SLC22A18 – Solute carrier family 22 member 18, Sus scrofa

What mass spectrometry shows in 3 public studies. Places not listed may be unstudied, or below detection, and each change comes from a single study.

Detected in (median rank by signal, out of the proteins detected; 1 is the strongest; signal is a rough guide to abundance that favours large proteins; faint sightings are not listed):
- stomach fundus — #810 of 2400 (1 study)
- duodenum — #1100 of 3500 (1 study)
- stomach pylorus — #1400 of 3000 (1 study)
- distal colon — #1500 of 3200 (1 study)
- cecum — #1600 of 3500 (1 study)
- proximal colon — #1600 of 3500 (1 study)
- pancreatic ductal organoids — #2400 of 8300 (1 study)
- liver — #2400 of 5600 (1 study)
- jejunum — #2100 of 3500 (1 study)